# ZMO0313 – L-2-amino-thiazoline-4-carboxylic acid hydrolase-like protein, Zymomonas mobilis

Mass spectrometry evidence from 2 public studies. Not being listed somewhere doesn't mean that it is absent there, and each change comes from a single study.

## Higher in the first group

- cell pellets of Zymomonas mobilis ZM4 expressing Caulobacter crescentus glycosyl hydrolase GH3 | cellobiose-adapted growth vs glucose growth | 4.2-fold (n=3)
- cell pellets of Zymomonas mobilis ZM4 expressing Caulobacter crescentus glycosyl hydrolase GH3 | sucrose-adapted growth vs glucose growth | 1.6-fold (n=3)
- Zymomonas mobilis ZM4 cultures grown anaerobically | 25% hydrolysate vs minimal medium | 1.9-fold (n=3)
- Zymomonas mobilis ZM4 cultures grown anaerobically | 0.6 M ethanol vs untreated minimal medium | 1.7-fold (n=3)
- Zymomonas mobilis ZM4 cultures grown anaerobically | 0.8 M ethanol vs untreated minimal medium | 1.6-fold (n=3)